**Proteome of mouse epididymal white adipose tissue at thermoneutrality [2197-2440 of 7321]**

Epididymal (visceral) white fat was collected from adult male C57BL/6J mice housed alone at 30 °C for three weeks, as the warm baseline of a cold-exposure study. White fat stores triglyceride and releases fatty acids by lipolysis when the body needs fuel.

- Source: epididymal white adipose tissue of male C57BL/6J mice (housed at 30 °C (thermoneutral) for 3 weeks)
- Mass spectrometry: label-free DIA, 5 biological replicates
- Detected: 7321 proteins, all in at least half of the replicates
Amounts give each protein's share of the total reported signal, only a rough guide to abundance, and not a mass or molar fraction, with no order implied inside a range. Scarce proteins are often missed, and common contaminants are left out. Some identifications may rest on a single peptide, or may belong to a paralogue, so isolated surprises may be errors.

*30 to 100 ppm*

| gene name | description |
| --- | --- |
| Aamdc | Mth938 domain-containing protein |
| Abcc1 | Multidrug resistance-associated protein 1 |
| Acp2 | Lysosomal acid phosphatase |
| Acsm3 | Acyl-coenzyme A synthetase ACSM3, mitochondrial |
| Afg3l2 | Mitochondrial inner membrane m-AAA protease component AFG3L2 |
| Aga | N(4)-(beta-N-acetylglucosaminyl)-L-asparaginase |
| Agpat1 | 1-acyl-sn-glycerol-3-phosphate acyltransferase alpha |
| Aimp2 | Aminoacyl tRNA synthase complex-interacting multifunctional protein 2 |
| Ankib1 | Ankyrin repeat and IBR domain-containing protein 1 |
| Anks1a | Ankyrin repeat and SAM domain-containing protein 1A |
| Arf6 | ADP-ribosylation factor 6 |
| Arfgap2 | ADP-ribosylation factor GTPase-activating protein 2 |
| Armc10 | Armadillo repeat-containing protein 10 |
| Arpc5l | Actin-related protein 2/3 complex subunit 5-like protein |
| Arpp19 | cAMP-regulated phosphoprotein 19 |
| Arrb2 | Beta-arrestin-2 |
| Asrgl1 | Isoaspartyl peptidase/L-asparaginase |
| Atad3a | ATPase family AAA domain-containing protein 3A |
| Atp13a1 | Endoplasmic reticulum transmembrane helix translocase |
| Atp6v0a1 | V-type proton ATPase 116 kDa subunit a 1 |
| Bax | Apoptosis regulator BAX |
| Baz2a | Bromodomain adjacent to zinc finger domain protein 2A |
| Bid | BH3-interacting domain death agonist |
| Bin2/Bin1/Amph | Bridging integrator 2 |
| Bles03 | UPF0696 protein C11orf68 homolog |
| Bloc1s4 | Biogenesis of lysosome-related organelles complex 1 subunit 4 |
| Bola3 | BolA-like protein 3 |
| Btnl9 | Butyrophilin-like protein 9 |
| Bzw2/Bzw1 | eIF5-mimic protein 1 |
| C1s1 | Complement C1s-1 subcomponent |
| Casp8 | Caspase-8 |
| Cbx3 | Chromobox protein homolog 3 |
| Cbx5 | Chromobox protein homolog 5 |
| Cd5l | CD5 antigen-like |
| Cdipt | CDP-diacylglycerol--inositol 3-phosphatidyltransferase |
| Cdk4 | Cyclin-dependent kinase 4 |
| Ces3a/Ces3b | Carboxylesterase 3A |
| Cfp | Properdin |
| Chd4 | Chromodomain-helicase-DNA-binding protein 4 |
| Chmp3 | Charged multivesicular body protein 3 |
| Clic5 | Chloride intracellular channel protein 5 |
| Clptm1 | Putative lipid scramblase CLPTM1 |
| Commd10 | COMM domain-containing protein 10 |
| Commd3 | COMM domain-containing protein 3 |
| Commd4 | COMM domain-containing protein 4 |
| Coro7 | Coronin-7 |
| Cpb2 | Carboxypeptidase B2 |
| Csk | Tyrosine-protein kinase CSK |
| Cth | Cystathionine gamma-lyase |
| Cyria/Cyrib | CYFIP-related Rac1 interactor A |
| Dap | Death-associated protein 1 |
| Dbnl | Drebrin-like protein |
| Ddx19a | ATP-dependent RNA helicase DDX19A |
| Ddx5 | Probable ATP-dependent RNA helicase DDX5 |
| Decr2 | Peroxisomal 2,4-dienoyl-CoA reductase [(3E)-enoyl-CoA-producing] |
| Dmtn | Dematin |
| Dock9 | Dedicator of cytokinesis protein 9 |
| Dtd1 | D-aminoacyl-tRNA deacylase 1 |
| Ear2 | Eosinophil cationic protein 2 |
| Efhd1/Efhd2 | EF-hand domain-containing protein D1 |
| Ehbp1l1 | EH domain-binding protein 1-like protein 1 |
| Eif4g1 | Eukaryotic translation initiation factor 4 gamma 1 |
| Eif4g2 | Eukaryotic translation initiation factor 4 gamma 2 |
| Emc6 | ER membrane protein complex subunit 6 |
| Emp3 | Epithelial membrane protein 3 |
| Endod1 | Endonuclease domain-containing 1 protein |
| Eng | Endoglin |
| Enpp4 | Bis(5'-adenosyl)-triphosphatase enpp4 |
| Epb41l1 | Band 4.1-like protein 1 |
| Ethe1 | Persulfide dioxygenase ETHE1, mitochondrial |
| Farsa | Phenylalanine--tRNA ligase alpha subunit |
| Fblim1 | Filamin-binding LIM protein 1 |
| Fcgr2 | Low affinity immunoglobulin gamma Fc region receptor II |
| Fermt3 | Fermitin family homolog 3 |
| Fkbp3 | Peptidyl-prolyl cis-trans isomerase FKBP3 |
| Fkbp8 | Peptidyl-prolyl cis-trans isomerase FKBP8 |
| Fn3krp | Ketosamine-3-kinase |
| Fnta | Protein farnesyltransferase/geranylgeranyltransferase type-1 subunit alpha |
| Galnt2 | Polypeptide N-acetylgalactosaminyltransferase 2 |
| Gatd1 | Glutamine amidotransferase-like class 1 domain-containing protein 1 |
| Ggh | Gamma-glutamyl hydrolase |
| Gng7 | Guanine nucleotide-binding protein G(I)/G(S)/G(O) subunit gamma-7 |
| Gpld1 | Phosphatidylinositol-glycan-specific phospholipase D |
| Gpx7 | Glutathione peroxidase 7 |
| Gspt2/Gspt1 | Eukaryotic peptide chain release factor GTP-binding subunit ERF3B |
| Gstm4 | Glutathione S-transferase Mu 4 |
| Gusb | Beta-glucuronidase |
| Haao | 3-hydroxyanthranilate 3,4-dioxygenase |
| Hpgd | 15-hydroxyprostaglandin dehydrogenase [NAD(+)] |
| Hsd17b13/Hsd17b11 | 17-beta-hydroxysteroid dehydrogenase 13 |
| Hspa4l | Heat shock 70 kDa protein 4L |
| Htra2 | Serine protease HTRA2, mitochondrial |
| Huwe1 | E3 ubiquitin-protein ligase HUWE1 |
| Icam2 | Intercellular adhesion molecule 2 |
| Idi1 | Isopentenyl-diphosphate Delta-isomerase 1 |
| Ifi211/Ifi204/Ifi205a | Interferon-activable protein 211 |
| Igbp1 | Immunoglobulin-binding protein 1 |
| Igf2r | Cation-independent mannose-6-phosphate receptor |
| Igkv12-41 | Immunoglobulin kappa chain variable 12-41 |
| Impdh2 | Inosine-5'-monophosphate dehydrogenase 2 |
| Ing3 | Inhibitor of growth protein 3 |
| Ipo9 | Importin-9 |
| Irf3 | Interferon regulatory factor 3 |
| Isca2 | Iron-sulfur cluster assembly 2 homolog, mitochondrial |
| Kgd4 | Alpha-ketoglutarate dehydrogenase component 4 |
| Klc1 | Kinesin light chain 1 |
| Klhdc7a | Kelch domain-containing protein 7A |
| Kpna3 | Importin subunit alpha-4 |
| Lama5 | Laminin subunit alpha-5 |
| Lamtor4 | Ragulator complex protein LAMTOR4 |
| Lancl1 | Glutathione S-transferase LANCL1 |
| Lars1 | Leucine--tRNA ligase, cytoplasmic |
| Lgals7 | Galectin-7 |
| Lgmn | Legumain |
| Lifr | Leukemia inhibitory factor receptor |
| Lims2 | LIM and senescent cell antigen-like-containing domain protein 2 |
| Lsm7 | U6 snRNA-associated Sm-like protein LSm7 |
| Lypla2 | Acyl-protein thioesterase 2 |
| Lyrm4 | LYR motif-containing protein 4 |
| Map1s | Microtubule-associated protein 1S |
| Mapre2 | Microtubule-associated protein RP/EB family member 2 |
| Mat1a | S-adenosylmethionine synthase isoform type-1 |
| Matr3 | Matrin-3 |
| Mbl2 | Mannose-binding protein C |
| Mcee | Methylmalonyl-CoA epimerase, mitochondrial |
| Mfap4 | Microfibril-associated glycoprotein 4 |
| Mob1b/Mob1a | MOB kinase activator 1B |
| Mpi | Mannose-6-phosphate isomerase |
| Msh4 | MutS protein homolog 4 |
| Msrb3 | Methionine-R-sulfoxide reductase B3, mitochondrial |
| Mtdh | Protein LYRIC |
| Mtmr9 | Myotubularin-related protein 9 |
| Mustn1 | Musculoskeletal embryonic nuclear protein 1 |
| Myo1d | Unconventional myosin-Id |
| Myo6 | Unconventional myosin-VI |
| Naalad2 | N-acetylated-alpha-linked acidic dipeptidase 2 |
| Ndufa11 | NADH dehydrogenase [ubiquinone] 1 alpha subcomplex subunit 11 |
| Ndufaf2 | NADH dehydrogenase [ubiquinone] 1 alpha subcomplex assembly factor 2 |
| Nfib | Nuclear factor 1 B-type |
| Nfs1 | Cysteine desulfurase |
| Nipsnap1 | Protein NipSnap homolog 1 |
| Nisch | Nischarin |
| Nlrx1 | NLR family member X1 |
| Nmral1 | NmrA-like family domain-containing protein 1 |
| Nol3 | Nucleolar protein 3 |
| Nos3 | Nitric oxide synthase 3 |
| Nrdc | Nardilysin |
| Nsun2 | RNA cytosine C(5)-methyltransferase NSUN2 |
| Nudt14 | Uridine diphosphate glucose pyrophosphatase NUDT14 |
| Nudt16 | U8 snoRNA-decapping enzyme |
| Nudt19 | Acyl-coenzyme A diphosphatase NUDT19 |
| Nudt3 | Diphosphoinositol polyphosphate phosphohydrolase 1 |
| Nudt6 | Nucleoside diphosphate-linked moiety X motif 6 |
| Nup58 | Nucleoporin p58/p45 |
| Osbp | Oxysterol-binding protein 1 |
| Ostc | Oligosaccharyltransferase complex subunit OSTC |
| Oxsm | 3-oxoacyl-[acyl-carrier-protein] synthase, mitochondrial |
| Pcbd2 | Pterin-4-alpha-carbinolamine dehydratase 2 |
| Pcna | Proliferating cell nuclear antigen |
| Pcnp | PEST proteolytic signal-containing nuclear protein |
| Pglyrp2 | N-acetylmuramoyl-L-alanine amidase |
| Pgm3 | Phosphoacetylglucosamine mutase |
| Pigs | GPI-anchor transamidase component PIGS |
| Pla2g15 | Lysosomal phospholipase A and acyltransferase |
| Plaa | Phospholipase A-2-activating protein |
| Plvap | Plasmalemma vesicle-associated protein |
| Prnp | Major prion protein |
| Procr | Endothelial protein C receptor |
| Prorsd1 | Prolyl-tRNA synthetase associated domain-containing protein 1 |
| Prpsap2/Prpsap1 | Phosphoribosyl pyrophosphate synthase-associated protein 2 |
| Psmf1 | Proteasome inhibitor PI31 subunit |
| Pspc1 | Paraspeckle component 1 |
| Ptbp3 | Polypyrimidine tract-binding protein 3 |
| Pxmp4 | Peroxisomal membrane protein 4 |
| Rab32 | Ras-related protein Rab-32 |
| Rab4b | Ras-related protein Rab-4B |
| Rac2 | Ras-related C3 botulinum toxin substrate 2 |
| Ranbp3 | Ran-binding protein 3 |
| Rangap1 | Ran GTPase-activating protein 1 |
| Rbm14 | RNA-binding protein 14 |
| Rcc2 | Protein RCC2 |
| Rock1/Rock2 | Rho-associated protein kinase 1 |
| Rp2 | Protein XRP2 |
| Rraga | Ras-related GTP-binding protein A |
| Sat2 | Thialysine N-epsilon-acetyltransferase |
| Scarb1 | Scavenger receptor class B member 1 |
| Scfd2 | Sec1 family domain-containing protein 2 |
| Sec14l2 | SEC14-like protein 2 |
| Sec61b | Protein transport protein Sec61 subunit beta |
| Sec62 | Translocation protein SEC62 |
| Sel1l | Protein sel-1 homolog 1 |
| Septin10 | Septin-10 |
| Sf1 | Splicing factor 1 |
| Sf3a1 | Splicing factor 3A subunit 1 |
| Sgpl1 | Sphingosine-1-phosphate lyase 1 |
| Shpk | Sedoheptulokinase |
| Siae | Sialate O-acetylesterase |
| Sirpa | Tyrosine-protein phosphatase non-receptor type substrate 1 |
| Slc25a13 | Electrogenic aspartate/glutamate antiporter SLC25A13, mitochondrial |
| Slc25a24 | Mitochondrial adenyl nucleotide antiporter SLC25A24 |
| Slc9a6 | Sodium/hydrogen exchanger 6 |
| Smap1 | Stromal membrane-associated protein 1 |
| Smurf2/Nedd4/Nedd4l/… | E3 ubiquitin-protein ligase SMURF2 |
| Spcs3 | Signal peptidase complex subunit 3 |
| Srp68 | Signal recognition particle subunit SRP68 |
| Srsf6 | Serine/arginine-rich splicing factor 6 |
| Stab1 | Stabilin-1 |
| Stk24 | Serine/threonine-protein kinase 24 |
| Stmn1/Stmn2 | Stathmin |
| Stoml2 | Stomatin-like protein 2, mitochondrial |
| Stx6 | Syntaxin-6 |
| Tacc1 | Transforming acidic coiled-coil-containing protein 1 |
| Tbcd | Tubulin-specific chaperone D |
| Tbl2 | Transducin beta-like protein 2 |
| Tcerg1 | Transcription elongation regulator 1 |
| Tfam | Transcription factor A, mitochondrial |
| Thnsl2 | Threonine synthase-like 2 |
| Tjp1 | Tight junction protein 1 |
| Tktl2 | Transketolase-like protein 2 |
| Tmem11 | Transmembrane protein 11, mitochondrial |
| Tmem167a | Protein kish-A |
| Tns2 | Tensin-2 |
| Tor1aip1 | Torsin-1A-interacting protein 1 |
| Tor1b | Torsin-1B |
| Tor2a | Torsin-2A |
| Tpd52 | Tumor protein D52 |
| Tppp | Tubulin polymerization-promoting protein |
| Trappc4 | Trafficking protein particle complex subunit 4 |
| Trappc5 | Trafficking protein particle complex subunit 5 |
| Trnt1 | CCA tRNA nucleotidyltransferase 1, mitochondrial |
| Tsr2 | Pre-rRNA-processing protein TSR2 homolog |
| Tuba1a | Tubulin alpha-1A chain |
| Tubb3 | Tubulin beta-3 chain |
| Uap1 | UDP-N-acetylhexosamine pyrophosphorylase |
| Ubl5 | Ubiquitin-like protein 5 |
| Ubr4 | E3 ubiquitin-protein ligase UBR4 |
| Uchl1 | Ubiquitin carboxyl-terminal hydrolase isozyme L1 |
| Ufl1 | E3 UFM1-protein ligase 1 |
| Ufsp2 | Ufm1-specific protease 2 |
| Usp15 | Ubiquitin carboxyl-terminal hydrolase 15 |
| Vac14 | Protein VAC14 homolog |
| Vwf | von Willebrand factor |
| Wnk1 | Serine/threonine-protein kinase WNK1 |
| Yars1 | Tyrosine--tRNA ligase, cytoplasmic |